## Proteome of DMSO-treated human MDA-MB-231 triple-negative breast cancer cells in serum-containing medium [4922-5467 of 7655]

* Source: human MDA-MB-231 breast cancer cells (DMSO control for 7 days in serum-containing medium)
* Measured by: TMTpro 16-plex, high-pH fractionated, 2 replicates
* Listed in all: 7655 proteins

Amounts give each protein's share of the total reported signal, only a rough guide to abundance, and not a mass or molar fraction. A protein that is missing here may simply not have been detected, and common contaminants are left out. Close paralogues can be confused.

| Gene name | Share (ppm) |
| --- | --- |
| RMND1 | 27 |
| TMEM59 | 27 |
| SHISA2 | 27 |
| WLS | 27 |
| PDZD11 | 27 |
| CDCA5 | 27 |
| RBSN | 27 |
| DERPC | 27 |
| CHCHD6 | 27 |
| MCAT | 27 |
| SYNGR2 | 27 |
| SPRY4 | 27 |
| ARID4A | 27 |
| WDR7 | 26 |
| SGSH | 26 |
| KIAA1191 | 26 |
| LAMC2 | 26 |
| SSX1 | 26 |
| CRACR2A | 26 |
| IFT25 | 26 |
| PROSER2 | 26 |
| METTL5 | 26 |
| MTX3 | 26 |
| BRCC3 | 26 |
| SH3RF1 | 26 |
| P4HTM | 26 |
| SH2D4A | 26 |
| UBE2A | 26 |
| RNF220 | 26 |
| CAMK2G | 26 |
| BCL2L12 | 26 |
| PCBD1 | 26 |
| BLTP3A | 26 |
| TMEM41A | 26 |
| CSPP1 | 26 |
| EHHADH | 26 |
| WDR47 | 26 |
| HIRA | 26 |
| AFTPH | 26 |
| LHPP | 26 |
| NDUFB1 | 26 |
| RDH13 | 26 |
| DHDDS | 26 |
| SLF2 | 26 |
| MOB2 | 26 |
| AFG1L | 26 |
| RNF149 | 26 |
| POLB | 26 |
| ANKRD1 | 26 |
| NMNAT1 | 26 |
| SPG11 | 26 |
| MMAB | 26 |
| HACL1 | 26 |
| ATP6V1F | 26 |
| MIF4GD | 26 |
| SFXN4 | 26 |
| NAP1L5 | 26 |
| RNF13 | 26 |
| NDUFB9 | 26 |
| MAP2K7 | 26 |
| TNRC6A | 26 |
| POP4 | 26 |
| POLR3G | 26 |
| TMEM185B | 26 |
| BLOC1S5 | 26 |
| RBM4 | 26 |
| TPP1 | 26 |
| SH3PXD2A | 26 |
| SSH3 | 26 |
| NEU1 | 26 |
| FBP1 | 26 |
| FADS3 | 26 |
| RPAP2 | 26 |
| KIAA0586 | 26 |
| GORAB | 26 |
| ATF7 | 26 |
| TRAF6 | 25 |
| PDRG1 | 25 |
| TRIM38 | 25 |
| PPP2CB | 25 |
| ACBD7 | 25 |
| AP2S1 | 25 |
| ARFGEF3 | 25 |
| B3GAT3 | 25 |
| GLA | 25 |
| EXT1 | 25 |
| DNAJC15 | 25 |
| MBD4 | 25 |
| PRMT9 | 25 |
| ARV1 | 25 |
| NCS1 | 25 |
| GNG5 | 25 |
| ADGRF5 | 25 |
| FER | 25 |
| ZMIZ1 | 25 |
| SH3PXD2B | 25 |
| TLK2 | 25 |
| SMARCAL1 | 25 |
| GLT8D1 | 25 |
| RGS19 | 25 |
| CEP76 | 25 |
| GSTZ1 | 25 |
| SASH1 | 25 |
| TIMM23 | 25 |
| TMEM230 | 25 |
| HELZ | 25 |
| CPNE8 | 25 |
| NPAT | 25 |
| PLEK2 | 25 |
| SAMD1 | 25 |
| MTERF3 | 25 |
| SYVN1 | 25 |
| CCDC186 | 25 |
| COMMD6 | 25 |
| USP28 | 25 |
| IP6K1 | 25 |
| NSUN4 | 25 |
| CNST | 25 |
| TAF10 | 25 |
| TXNIP | 25 |
| ALG9 | 25 |
| MRPL52 | 25 |
| SUCO | 25 |
| FZD7 | 25 |
| PANK3 | 25 |
| TTI2 | 25 |
| TPCN1 | 25 |
| ZMYM2 | 25 |
| ITM2B | 25 |
| NHS | 25 |
| ZFYVE1 | 25 |
| ZNF579 | 25 |
| LSR | 25 |
| GPR89B | 25 |
| POMK | 25 |
| TAX1BP3 | 25 |
| UBE2G1 | 25 |
| AVL9 | 25 |
| CEBPB | 25 |
| C1GALT1 | 25 |
| ACOT13 | 24 |
| SLC39A6 | 24 |
| PEX1 | 24 |
| SLC33A1 | 24 |
| PEX16 | 24 |
| TMED7 | 24 |
| CRIPT | 24 |
| KDM5A | 24 |
| UNC119B | 24 |
| FBXL17 | 24 |
| STK25 | 24 |
| SLC35F6 | 24 |
| B4GALT1 | 24 |
| SPRY2 | 24 |
| HMMR | 24 |
| UBE2E2 | 24 |
| PDF | 24 |
| ATP13A2 | 24 |
| NUDT16L1 | 24 |
| PIP4K2B | 24 |
| ZNF567 | 24 |
| LRRC8E | 24 |
| VRK2 | 24 |
| AUH | 24 |
| MRC2 | 24 |
| CUX1 | 24 |
| MMP1 | 24 |
| ABCD1 | 24 |
| DAD1 | 24 |
| RRM2B | 24 |
| SLC2A3 | 24 |
| RFX5 | 24 |
| BORCS5 | 24 |
| GLUL | 24 |
| SENP3 | 24 |
| ZBTB1 | 24 |
| LCMT1 | 24 |
| MRPL14 | 24 |
| RABL3 | 24 |
| RHBDF1 | 24 |
| RMC1 | 24 |
| ICAM2 | 24 |
| PPIL2 | 24 |
| AGA | 24 |
| CPEB4 | 24 |
| SOX13 | 24 |
| MDP1 | 24 |
| NDUFB6 | 24 |
| PCCB | 24 |
| NBEAL1 | 24 |
| ZNF384 | 24 |
| RFFL | 24 |
| NARS2 | 24 |
| TOMM20 | 24 |
| MT1L | 24 |
| RHOC | 24 |
| PEX13 | 24 |
| MPV17 | 24 |
| CAMK4 | 24 |
| CLIP4 | 24 |
| JMY | 24 |
| SPIRE1 | 24 |
| CRIP2 | 23 |
| PDSS2 | 23 |
| EFR3A | 23 |
| LPCAT3 | 23 |
| TTC5 | 23 |
| HEATR6 | 23 |
| RING1 | 23 |
| SCML2 | 23 |
| DNAJB5 | 23 |
| CDC42EP4 | 23 |
| ZSWIM8 | 23 |
| RLF | 23 |
| DDHD1 | 23 |
| FBRS | 23 |
| CLEC16A | 23 |
| HRH1 | 23 |
| MRPL42 | 23 |
| BCKDHA | 23 |
| VWA8 | 23 |
| CDC25C | 23 |
| CAMK1 | 23 |
| ZNF148 | 23 |
| SSBP4 | 23 |
| NECTIN3 | 23 |
| MRPL27 | 23 |
| NDUFB3 | 23 |
| LPCAT4 | 23 |
| CDIPT | 23 |
| ARG2 | 23 |
| TRIM4 | 23 |
| MPC2 | 23 |
| NT5C3B | 23 |
| MYO5C | 23 |
| EOGT | 23 |
| CCDC134 | 23 |
| DPY19L1 | 23 |
| PROCR | 23 |
| NAA30 | 23 |
| ATL1 | 23 |
| TOPBP1 | 23 |
| PLCB4 | 23 |
| PPP1R3D | 23 |
| GGPS1 | 23 |
| ACOX3 | 23 |
| APOOL | 23 |
| TMEM65 | 23 |
| XPC | 23 |
| ATP6V1D | 23 |
| TAGLN | 23 |
| ENPP4 | 23 |
| TMEM38B | 23 |
| RAB5IF | 23 |
| SCAMP2 | 23 |
| ENDOG | 23 |
| KLHDC4 | 23 |
| TSPAN6 | 23 |
| NEK6 | 23 |
| ENOSF1 | 23 |
| HDHD2 | 23 |
| RNASEL | 23 |
| DPP7 | 23 |
| MACROD1 | 23 |
| HERC1 | 23 |
| SLC25A46 | 23 |
| NEK4 | 23 |
| GLCE | 23 |
| BIRC5 | 23 |
| NHEJ1 | 23 |
| NDUFB11 | 23 |
| GON4L | 23 |
| USP40 | 23 |
| ATPAF1 | 23 |
| TASOR2 | 23 |
| SIGMAR1 | 23 |
| CUL7 | 23 |
| ZNF280D | 23 |
| GMIP | 23 |
| AGR2 | 23 |
| OXSM | 23 |
| ARL6 | 22 |
| APOBEC3C | 22 |
| ANAPC2 | 22 |
| PPP1R14B | 22 |
| NKIRAS1 | 22 |
| TCF25 | 22 |
| CDC26 | 22 |
| HACE1 | 22 |
| VPS41 | 22 |
| STX3 | 22 |
| SP110 | 22 |
| TUT1 | 22 |
| TRIM27 | 22 |
| ZNF292 | 22 |
| LDLRAP1 | 22 |
| SRXN1 | 22 |
| CWF19L2 | 22 |
| DGKZ | 22 |
| C9orf40 | 22 |
| RABIF | 22 |
| SPTBN2 | 22 |
| GALC | 22 |
| TYSND1 | 22 |
| ABHD11 | 22 |
| TYW3 | 22 |
| MRPS33 | 22 |
| RAB11B | 22 |
| ASL | 22 |
| PMS1 | 22 |
| COX17 | 22 |
| TEAD4 | 22 |
| ARL2BP | 22 |
| CMC1 | 22 |
| TNFRSF21 | 22 |
| ARHGAP31 | 22 |
| TRIM44 | 22 |
| WRN | 22 |
| DTNA | 22 |
| METTL2B | 22 |
| BAG1 | 22 |
| RNPC3 | 22 |
| USF1 | 22 |
| PSMG4 | 22 |
| CYP20A1 | 22 |
| CDK17 | 22 |
| MRPS24 | 22 |
| TRUB2 | 22 |
| TEP1 | 22 |
| CD58 | 22 |
| ZHX3 | 22 |
| ATG2B | 22 |
| ECM1 | 22 |
| AMBRA1 | 22 |
| BRMS1L | 22 |
| PAM | 22 |
| CPNE2 | 22 |
| MRPL57 | 22 |
| ALKBH2 | 22 |
| BOD1 | 22 |
| NDUFV3 | 22 |
| GBP2 | 22 |
| LRP10 | 22 |
| RAP1A | 22 |
| CLK3 | 22 |
| WIPF1 | 22 |
| NAT1 | 22 |
| YPEL5 | 22 |
| LRCH1 | 22 |
| CLCN3 | 22 |
| ZCCHC4 | 22 |
| RAB43 | 22 |
| CDR2L | 22 |
| CTIF | 22 |
| FPGT | 22 |
| STARD3NL | 21 |
| ARHGEF26 | 21 |
| DECR2 | 21 |
| PLPP3 | 21 |
| TSEN2 | 21 |
| WDR45 | 21 |
| RCN3 | 21 |
| HUS1 | 21 |
| POGLUT2 | 21 |
| DOCK2 | 21 |
| PARL | 21 |
| ZHX2 | 21 |
| ZBTB7A | 21 |
| COQ8A | 21 |
| COQ5 | 21 |
| SPRYD4 | 21 |
| ARHGAP39 | 21 |
| ATG13 | 21 |
| CARD6 | 21 |
| UBE2R2 | 21 |
| FXN | 21 |
| SLC26A6 | 21 |
| NUDT9 | 21 |
| TTC12 | 21 |
| SAMD9L | 21 |
| NECAP1 | 21 |
| RAD54L2 | 21 |
| PYCARD | 21 |
| PTP4A2 | 21 |
| HJURP | 21 |
| HLA-DPB1 | 21 |
| RNF169 | 21 |
| NAGLU | 21 |
| CRELD1 | 21 |
| RMDN2 | 21 |
| CNOT7 | 21 |
| RAB27B | 21 |
| PPP6R2 | 21 |
| ODF2 | 21 |
| ERCC4 | 21 |
| NANP | 21 |
| MBP | 21 |
| MED29 | 21 |
| LYRM4 | 21 |
| SP2 | 21 |
| GPS2 | 21 |
| PTPRM | 21 |
| ABL1 | 21 |
| PRKAG2 | 21 |
| RHOT1 | 21 |
| LRR1 | 21 |
| OFD1 | 21 |
| IVNS1ABP | 21 |
| ZCCHC7 | 21 |
| VEZT | 21 |
| PDE6D | 21 |
| MAU2 | 21 |
| GINS1 | 21 |
| AP1S2 | 21 |
| ARMC10 | 21 |
| DDX60 | 21 |
| ABRACL | 21 |
| HPS5 | 21 |
| MRM1 | 21 |
| NLRP1 | 21 |
| SLC16A7 | 21 |
| DMAC2 | 21 |
| PDXP | 21 |
| DOHH | 21 |
| C15orf40 | 21 |
| SLC52A2 | 21 |
| KIF16B | 21 |
| ATG12 | 21 |
| ZNF277 | 21 |
| MCRS1 | 21 |
| CXorf38 | 21 |
| SPINDOC | 21 |
| R3HCC1 | 21 |
| PAM16 | 21 |
| APOBEC3G | 20 |
| CDS2 | 20 |
| RNF2 | 20 |
| BOLA3 | 20 |
| FBXL12 | 20 |
| ABCD4 | 20 |
| IQSEC2 | 20 |
| UBE2D1 | 20 |
| JPH1 | 20 |
| ICE1 | 20 |
| MSMO1 | 20 |
| PTDSS2 | 20 |
| SDF2 | 20 |
| SBF2 | 20 |
| ATF6 | 20 |
| DPCD | 20 |
| UBAC2 | 20 |
| SURF2 | 20 |
| AMD1 | 20 |
| ERCC1 | 20 |
| VKORC1L1 | 20 |
| PHF10 | 20 |
| RNF123 | 20 |
| CERS5 | 20 |
| WIPI2 | 20 |
| MON1B | 20 |
| LATS1 | 20 |
| PRKD2 | 20 |
| CPA4 | 20 |
| MB21D2 | 20 |
| HINT3 | 20 |
| CORO2A | 20 |
| RASSF7 | 20 |
| SPANXC | 20 |
| AMOTL1 | 20 |
| CST3 | 20 |
| DTNBP1 | 20 |
| ZFAND5 | 20 |
| TMEM161A | 20 |
| ZNF765 | 20 |
| FIGNL1 | 20 |
| MLF2 | 20 |
| ERRFI1 | 20 |
| METTL26 | 20 |
| TMCO6 | 20 |
| DPH7 | 20 |
| POLR3D | 20 |
| CUEDC2 | 20 |
| COL8A1 | 20 |
| SSNA1 | 20 |
| AVEN | 20 |
| UBE2E1 | 20 |
| EMC6 | 20 |
| TUFT1 | 20 |
| EPDR1 | 20 |
| ATP5MJ | 20 |
| TXNL4B | 20 |
| CIAO3 | 20 |
| ZNF593 | 20 |
| LMO4 | 20 |
| ARID1B | 20 |
| USP6NL | 20 |
| STIM2 | 20 |
| CHEK2 | 20 |
| SPRY1 | 20 |
| RNF7 | 20 |
| UBTD1 | 20 |
| SH3BP1 | 20 |
| ARNT | 20 |
| PIK3CB | 20 |
| PRUNE1 | 19 |
| LIMS2 | 19 |
| EXO1 | 19 |
| SURF1 | 19 |
| TOMM7 | 19 |
| LXN | 19 |
| SP140L | 19 |
| NAA40 | 19 |
| DDHD2 | 19 |
| NDUFA3 | 19 |
| CD276 | 19 |
| HLCS | 19 |
| TMEM237 | 19 |
| ZFYVE21 | 19 |
| LLGL2 | 19 |
| PLEKHA6 | 19 |
| HIKESHI | 19 |
| VSNL1 | 19 |
| NHLRC3 | 19 |
| GFER | 19 |
| GALNT13 | 19 |
| RPUSD3 | 19 |
| FOXJ3 | 19 |
| RAB2B | 19 |
| QPCTL | 19 |
| MAGEC1 | 19 |
| TGFB1 | 19 |
| L3MBTL2 | 19 |
| SLC9A6 | 19 |
| ASXL1 | 19 |
| ZNF146 | 19 |
| THAP12 | 19 |
| ERBB2 | 19 |
| PSMG3 | 19 |
| PLPP1 | 19 |
| KHNYN | 19 |
| CDK11B | 19 |
| MED13L | 19 |
| GALNS | 19 |
| EP300 | 19 |
| MAPKAP1 | 19 |
| VARS2 | 19 |